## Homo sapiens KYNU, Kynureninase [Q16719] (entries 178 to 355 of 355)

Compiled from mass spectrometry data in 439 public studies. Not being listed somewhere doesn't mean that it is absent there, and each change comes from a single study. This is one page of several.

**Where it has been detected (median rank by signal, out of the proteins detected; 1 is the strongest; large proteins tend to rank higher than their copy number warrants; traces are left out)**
- peripheral blood mononuclear cells | #2900 of 6100 (4 studies, 1200 to 3800)
- BT-474 cells | #2600 of 5200 (2 studies, 2600 to 2700)
- AML blasts | #2800 of 5800 (2 studies, 2200 to 3500)
- K029A cells | #3000 of 6300 (1 study)
- synovial membrane | #3200 of 7000 (1 study)
- medulloblastoma | #3300 of 7200 (1 study)
- breast | #3200 of 6600 (2 studies, 2200 to 4200)
- keratinocytes | #2900 of 4900 (1 study)
- oral squamous cell carcinoma | #2800 of 4600 (1 study)
- MEG-01 cells | #3600 of 7300 (2 studies, 3100 to 4000)
- VL-17A cells | #3300 of 6100 (1 study)
- luminal progenitor cells | #3200 of 5800 (1 study)
- skin | #3200 of 5400 (1 study)
- OCI-AML2 cells | #3200 of 5200 (2 studies, 2900 to 3400)
- BT-20 cells | #2800 of 4000 (1 study)
- urothelial cells | #3800 of 7500 (1 study)
- SIG-M5 cells | #3400 of 5800 (1 study)
- urothelial cells (Homo sapiens with BK polyomavirus) | #3900 of 7500 (1 study)
- Kasumi-1 cells | #3000 of 4500 (1 study)
- TEX cells | #3700 of 6800 (1 study)
- ovarian tumor | #4000 of 7700 (2 studies, 2900 to 5000)
- Huh7 cells | #3800 of 6800 (4 studies, 1600 to 5500)
- renal proximal tubular epithelial cells (Homo sapiens with BK polyomavirus) | #4000 of 7500 (1 study)
- renal proximal tubular epithelial cells | #4000 of 7500 (1 study)
- NCI-H1568 cells | #4000 of 7200 (1 study)
- choroid plexus organoids | #3800 of 6300 (1 study)
- DKFZ-BT66 cells | #3600 of 5700 (1 study)
- melanoma | #4100 of 7300 (1 study)
- cancer cell lines | #3900 of 6600 (1 study)
- HFFF-TERT fibroblasts (Homo sapiens with Human betaherpesvirus 5) | #4300 of 7800 (1 study)
- JeKo-1 cells | #3600 of 5500 (1 study)
- leukemic stem/progenitor cells | #4400 of 7800 (1 study)
- RC-K8 cells | #4400 of 7800 (1 study)
- SNU-423 cells | #4000 of 6600 (1 study)
- lentoid bodies | #4700 of 8700 (1 study)
- Jurkat cells | #4300 of 7500 (1 study)
- gastric cancer cell lines | #4400 of 7500 (1 study)
- MM1 cells | #3900 of 5900 (1 study)
- OCI-AML3 cells | #4200 of 6000 (1 study)
- SK-MEL-28 cells | #5600 of 11000 (1 study)
- colorectal tumor | #5400 of 10000 (1 study)
- HCT116 cells | #5500 of 9900 (2 studies, 4100 to 6900)
- IMR-90 cells | #5200 of 8500 (1 study)
- mobilized peripheral blood CD34+ cells | #5200 of 8300 (1 study)
- mammary xenograft tumor (Homo sapiens with Mus musculus) | #5300 of 8100 (1 study)
- PSN1 cells | #5700 of 8900 (1 study)
- LP-1 cells | #5500 of 8100 (1 study)
- LS180 cells | #6700 of 11000 (1 study)

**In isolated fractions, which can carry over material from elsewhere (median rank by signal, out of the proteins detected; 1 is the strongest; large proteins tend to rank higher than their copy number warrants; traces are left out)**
- MHCCLM3 cells, extracellular vesicles | #69 of 1500 (1 study)
- MHCC97L cells, extracellular vesicles | #73 of 1500 (1 study)
- monocyte-derived macrophages, culture medium | #60 of 930 (1 study)
- MHCC97L cells, culture medium | #71 of 1100 (1 study)
- A549 cells, cytosol | #62 of 210 (1 study)
- THP-1 macrophages, lipid droplets | #180 of 1600 (1 study)
- A549 cells, culture medium | #280 of 2900 (2 studies, 170 to 380)
- HepG2 cells, culture medium | #220 of 1100 (1 study)
- MDA-MB-468 cells, culture medium | #380 of 2400 (1 study)
- bronchoalveolar lavage fluid, depleted of abundant proteins | #320 of 1700 (1 study)
- lung cancer cell lines, culture medium | #510 of 4100 (1 study)
- blood serum, depleted of abundant proteins | #300 of 1200 (1 study)
- pancreatic ductal adenocarcinoma cells, secretome | #500 of 3100 (1 study)
- MDA-MB-231 cells, culture medium | #510 of 2700 (1 study)
- THP-1 macrophages, culture medium | #340 of 1200 (1 study)
- HNSCC cell lines, culture medium | #600 of 3000 (1 study)
- A549 cells, late endosomes (Homo sapiens with Influenza A virus) | #1400 of 7200 (1 study)
- A549 cells, early endosomes (Homo sapiens with Influenza A virus) | #1600 of 7400 (1 study)
- engineered vascular tissue, soluble extract | #1700 of 8100 (1 study)
- engineered vascular tissue, ECM-enriched extract (guanidine) | #1900 of 7800 (1 study)

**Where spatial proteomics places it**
- cytosol | A549 cells

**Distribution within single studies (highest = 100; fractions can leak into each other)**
- pleura cancer cell lines 100, upper aerodigestive tract cancer cell lines 15, thyroid cancer cells 14, skin cancer cell lines 12, down to endometrium cancer cell lines 2
- MCF7 cells 100, HCC1954 cells 77, SK-BR-3 cells 47, BT-549 cells 42, down to HCC1187 cells 20
- SUM149PT cells 100, MCF7 cells 46, T47D cells 40, BT-20 cells 20, down to HCC38 cells 13
- MDA-MB-468 cells 100, BT-549 cells 23, MDA-MB-231 cells 16, HCC1937 cells 11, down to HCC1599 cells 9
- hepatocytes 100, Kupffer cells 28
- MCF7 cells 100, T47D cells 56, HCC1937 cells 25, BT-20 cells 4, down to MDA-MB-415 cells 1
- SD-1 cells 100, MV4-11 cells 96, SET-2 cells 81, THP-1 cells 52, down to HEL92.1.7 cells 2
- A375 cells 100, SK-MEL-3 cells 74, RPMI-7951 cells 17, G-361 cells 5, down to SK-MEL-1 cells 2
- SU.86.86 cells 100
- NUGC cells 100
- HuH-1 cells 100, PLC/PRF/5 cells 46, SNU-387 cells 19, HepG2 cells 13, down to PH5CH hepatocytes 1
- NCI-H2030 cells 100, SK-MEL-2 cells 19, MCF7 cells 15, SK-MEL-147 cells 12, down to K562 cells 1
- lung cancer cell lines culture medium 100, cancer-associated fibroblasts culture medium 33, colorectal cancer cell lines culture medium 31, pancreatic cancer cell lines culture medium 27
- SW1990 cells 100, AsPC-1 cells 99, MIA PaCa-2 cells 4
- A549 cells 100, MCF7 cells 29, HepG2 cells 25, GAMG cells 5, down to Jurkat cells 1
- HuH-1 cells 100, PLC/PRF/5 cells 45, SNU-387 cells 18, HepG2 cells 13, down to PH5CH cells 1
- NCI-H1437 cells culture medium 100, NCI-H1975 cells culture medium 3, NCI-H23 cells culture medium 1
- GIN8 cells 100
- GIN8 cells membranes 100
- NOMO-1 cells 100, K562 cells 96, MOLM-16 cells 44
- MCF10A cells 100, BT-549 cells 21, MDA-MB-231 cells 3

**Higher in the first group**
- auranofin vs untreated control, in human A375 melanoma cells: 2.2× (n=3)
- riboflavin-deficient vs 1 µM riboflavin medium, 96 h, in human A375 melanoma cells: 2.7× (n=5)
- riboflavin-deficient vs 1 µM riboflavin medium, 144 h, in human A375 melanoma cells: 3× (n=5)
- CR-1-31-B (10 nM, 36 h) vs DMSO, in human A375 melanoma cells: 1.7× (n=4)
- BRAF-inhibitor-resistant A375R vs parental A375, both DMSO-treated, in BRAF-inhibitor-resistant human A375R melanoma cells selected with PLX4032 vs human A375 melanoma cells: 2.4× (n=4)
- SARS-CoV-2 infection (24 h) vs mock, in human A549-ACE2 cells: 1.7× (n=4)
- TNFa-mix vs untreated, in human Caco-2 cells: 6.6× (n=6)
- ERRα shRNA knockdown vs control shRNA, in human Caki-1 clear cell renal carcinoma cells: 2.4× (n=3)
- SARS-CoV-2 infection (24 h) vs mock, in human Calu-3 cells: 2.5× (n=3)
- hESC-macrophage engraftment vs no macrophages, day 3, in engineered cardiac microtissues from human embryonic stem cell-derived cardiomyocytes and fibroblasts: quantified only in Macrophage day 3 (n=7)
- STM METTL3 inhibitor vs DMSO, in secreted proteins in conditioned medium of cultured human cells: 1.3× (n=4)
- doxycycline-induced EWSR1-FLI1 knockdown vs untreated, in human EW-7 Ewing sarcoma cells with doxycycline-inducible EWSR1-FLI1 shRNA: 2.4× (n=3)
- neoplastic parenchyma vs histologically healthy acinar parenchyma, in microdissected parenchymal regions of pancreas from pancreatic ductal adenocarcinoma patients: 4× (n=9)
- HSV-1 infection 36 h vs 0 h, in human gingival fibroblasts cultured in vitro: 1.6× (n=3)
- HSV-1 infection 48 h vs 0 h, in human gingival fibroblasts cultured in vitro: 1.5× (n=3)
- HSV-1 infection 72 h vs 0 h, in human gingival fibroblasts cultured in vitro: 1.9× (n=3)
- chloroquine vs untreated, in human Hap1 cells: 2.8× (n=2)
- HK83 Δhcp vs wild-type HK83, both with A. actinomycetemcomitans JP2, in immortalized human gingival keratinocyte HGEK-16 cells: 1.7× (n=6)
- replicative senescent vs proliferative, in NP-40-soluble fraction of human IMR90 lung fibroblasts: 4× (n=4)
- replicative senescent vs proliferative, both ATP-supplemented, in NP-40-soluble fraction of human IMR90 lung fibroblasts: 3.6× (n=4)
- replicative senescent vs proliferative, in total lysate of human IMR90 lung fibroblasts: 3× (n=4)
- Inflachromene (5 days) vs untreated, in proliferative early-passage human IMR90 lung fibroblasts: 8.8× (n=3)
- replicative senescence vs proliferative, in human IMR90 lung fibroblasts: 2.4× (n=4)
- replicative senescence vs proliferative, both treated with 8 uM Bortezomib for 4 h, in human IMR90 lung fibroblasts: 2.5× (n=4)
- lesional vs non-lesional skin of psoriasis patients, in laser-microdissected inner epidermis (excluding stratum corneum) of human skin biopsies: 3.3× (n=8)
- Crohn's disease vs healthy control, in intestinal biopsies (ileum or colon) from newly diagnosed, treatment-naive patients and healthy controls: 2.8× (n=67)
- IFNγ plus LPS (48 h) vs untreated, in macrophages differentiated from human induced pluripotent stem cells: 6.1× (n=3)
- IFNγ plus LPS vs IL-4 (48 h), in macrophages differentiated from human induced pluripotent stem cells: 7× (n=3)
- LPS (24 h) vs unstimulated, in human iPSC-derived macrophages (KOLF2 line) differentiated in culture: 3.2× (n=3)
- LPS (100 ng/ml, 24 h) vs untreated, in human iPSC-derived microglia from healthy control lines: 3× (n=2, technical repeats)
- day 11 of differentiation vs day 0 iPSCs, in human Ff-I01 iPSCs differentiated into hepatocyte-like cells in 2D culture: 2.8× (n=3)
- day 13 of differentiation vs day 0 iPSCs, in human Ff-I01 iPSCs differentiated into hepatocyte-like cells in 2D culture: 23× (n=3)
- day 17 of differentiation vs day 0 iPSCs, in human Ff-I01 iPSCs differentiated into hepatocyte-like cells in 2D culture: 37× (n=2)
- day 21 of differentiation vs day 0 iPSCs, in human Ff-I01 iPSCs differentiated into hepatocyte-like cells in 2D culture: 120× (n=3)
- erdafitinib-resistant vs parental, in human JMSU1 bladder cancer cells: quantified only in resistant (n=3)
- chronic BRAF-inhibitor resistant vs parental, both DMSO-treated, in human K029A melanoma cells: 13× (n=3)
- imatinib-resistant ImR vs parental K562, both drug-free, in human K562 chronic myeloid leukemia cells and their imatinib-resistant derivative ImR: 1.9× (n=4)
- HOTAIRM1 shRNA knockdown vs non-target shRNA, in human LN-229 glioblastoma cells stably expressing shRNA: 1.9× (n=4)
- M1 macrophages vs monocytes, in monocyte-derived myeloid cells from healthy human blood donors vs monocytes from healthy human blood donors: 8.5× (n=3)
- M2 macrophages vs monocytes, in monocyte-derived myeloid cells from healthy human blood donors vs monocytes from healthy human blood donors: 8.4× (n=3)
- TGF-β1 (10 days) vs untreated, in human MCF10A cells: 1.5× (n=2)
- long-term estrogen-deprived (LTED) cells in their own estrogen-free medium vs parental cells in normal medium, in human MCF7 breast cancer cells: 1.6× (n=3)
- palbociclib (7 days) vs DMSO, in serum-containing medium, in human MDA-MB-231 breast cancer cells: 1.8× (n=2)
- palbociclib (7 days) vs DMSO, serum-free medium for the last 24 h, in human MDA-MB-231 breast cancer cells: 1.6× (n=3)
- day 2 vs day 0 of adipogenic induction, no inhibitor, in human mesenchymal stem cells during induced adipogenic differentiation: 4× (n=3)
- M1 polarization (LPS + IFN-gamma) vs M2 polarization (IL-4 + IL-13), in in vitro polarized macrophages derived from blood monocytes of healthy donors: 2.8× (n=3)
- CAF-induced MDSC vs immature dendritic cells, in monocyte-derived myeloid cells from healthy human blood donors: 3.1× (n=3)
- JWJ-01-306 (5 days) vs DMSO, in human pancreatic ductal adenocarcinoma cells: 1.6× (n=3)
- ZNF217 knockout vs wild type, in human RC-K8 lymphoma cell clones: 3× (n=4)
- doxycycline-induced EWSR1-FLI1 knockdown vs untreated, in human RD-ES Ewing sarcoma cells with doxycycline-inducible EWSR1-FLI1 shRNA: 1.9× (n=3)
- 3D culture vs 2D culture, in human SK-HEP-1 hepatocellular carcinoma cells: 2.7× (n=4)
- CDS2 knockout vs control sgRNA, in human SK-MEL-2 melanoma cells: 1.6× (n=4)
- PRDX6 knockout vs wild type, in human SNU475 hepatocarcinoma cells: quantified only in PRDX6 knockout (n=4)
- LPS (100 ng/ml, 24 h) vs untreated, in human THP-1 monocytic cells: 3.9× (n=3)
- LPS + IFNγ (48 h) vs PBS control, in PMA-differentiated human THP-1 macrophages: 5.2× (n=4)
- prostratin vs untreated, in human U1 promonocytic cells latently infected with HIV-1: 4.5× (n=3)
- DON plus prostratin vs untreated, in human U1 promonocytic cells latently infected with HIV-1: 1.7× (n=3)
- CPSF6 knockdown vs non-silencing control, both at 37 °C, in human U-2 OS osteosarcoma cells: 1.8× (n=4)
- CPSF6 knockdown vs non-silencing control, both at 32 °C, in human U-2 OS osteosarcoma cells: 1.7× (n=4)
- TBXT-inhibiting DARPin D4 vs control DARPin E3_5, both with non-targeting sgRNA, in human UM-Chor1 chordoma cells expressing Cas9: 1.7× (n=3)
- TBXT-inhibiting DARPin D4 vs control DARPin E3_5, both with IGFBP3 knockout, in human UM-Chor1 chordoma cells expressing Cas9: 1.8× (n=3)

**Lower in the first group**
- term vs second trimester gestation, in extracellular vesicles isolated from human amniotic fluid: 2.6× (n=6)
- EBV infection (4 days) vs uninfected, in primary B cells isolated from human peripheral blood and cultured: 1.9× (n=3)
- EBV infection (7 days) vs uninfected, in primary B cells isolated from human peripheral blood and cultured: 2.3× (n=3)
- EBV infection (14 days) vs uninfected, in primary B cells isolated from human peripheral blood and cultured: 3× (n=3)
- EBV infection (28 days) vs uninfected, in primary B cells isolated from human peripheral blood and cultured: 2.2× (n=3)
- BT-549 triple-negative breast cancer cells vs non-tumorigenic MCF-10A cells, in human BT-549 breast cancer cells vs human MCF-10A breast epithelial cells: 4.5× (n=9)
- gefitinib-resistant HCC827/GR vs parental HCC827, in human HCC827 lung adenocarcinoma cells: 1.8× (n=3)
- iPSC 201B7 vs parental dermal fibroblasts, in human induced pluripotent stem cells 201B7 vs human dermal fibroblasts HDF1388 in culture: 4.6× (n=3)
- hepatocellular carcinoma tumor vs adjacent non-tumor tissue, in liver tissue from patients with hepatocellular carcinoma: 5.2× (n=124)
- hepatocellular carcinoma tumor vs matched adjacent non-tumor tissue, in liver tissue of hepatocellular carcinoma patients: 2.4× (n=8)
- lymphocyte-rich hepatocellular carcinoma vs adjacent normal tissue, in formalin-fixed paraffin-embedded liver tissue from patients with hepatocellular carcinoma: 1.7× (n=13)
- hepatocellular carcinoma tumor vs adjacent non-tumorous liver, in immune cell-depleted cell pellets (tumor, hepatocyte and stromal cells) from liver tissue of patients with hepatocellular carcinoma: 2.4× (n=29)
- severe alcohol-related hepatitis vs healthy liver, in RIPA-soluble protein fraction of human liver tissue: 2× (n=11)
- lung adenocarcinoma vs matched adjacent normal lung, in surgically resected lung tissue from lung adenocarcinoma patients: 1.8× (n=22)
- transformed M1B26 cells vs MCF10A cells, in FACS-sorted green-labelled human M1B26 cells (transformed MCF10A derivative) vs FACS-sorted red-labelled human MCF10A breast epithelial cells: 1.6× (n=5)
- M2a vs M1 polarization, both in 2D culture, in human macrophages cultured on type I collagen: 2.1× (n=2)
- tamoxifen-resistant (TAMR) vs parental, both serum-starved and unstimulated, in human MCF7 breast cancer cells: 21× (n=3)
- tamoxifen-resistant (TAMR) cells with 4-hydroxytamoxifen vs parental cells in normal medium, in human MCF7 breast cancer cells: 17× (n=3)
- MDA-MB-231 triple-negative breast cancer cells vs non-tumorigenic MCF-10A cells, in human MDA-MB-231 breast cancer cells vs human MCF-10A breast epithelial cells: 34× (n=9)
- periprosthetic joint infection vs non-infectious arthroplasty failure, in sonicate fluid from arthroplasty components removed at revision surgery from people: 1.9× (n=24)
- MZ1-resistant vs parental, in human SUM159 breast cancer cells: 3.9× (n=4)
- 20 nm ammonium gold nanoparticles (15 µg/mL, 24 h) vs untreated, in undifferentiated human THP-1 monocytic cells: 1.5× (n=3)
- TNF plus cycloheximide (24 h) vs before treatment, in culture supernatant of human THP-1 cells: 3.1× (n=4)

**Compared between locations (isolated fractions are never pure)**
- hepatic stellate cells vs hepatocytes, in Homo sapiens: quantified only in Hepatocytes (n=3)
- HepG2 cells vs PH5CH hepatocytes, in Homo sapiens: 54× higher (n=3)
- liver sinusoidal endothelial cells vs hepatocytes, in Homo sapiens: quantified only in Hepatocytes (n=3)
- MCF-7 vs HEK293 cells, in Homo sapiens: 21× higher (n=3)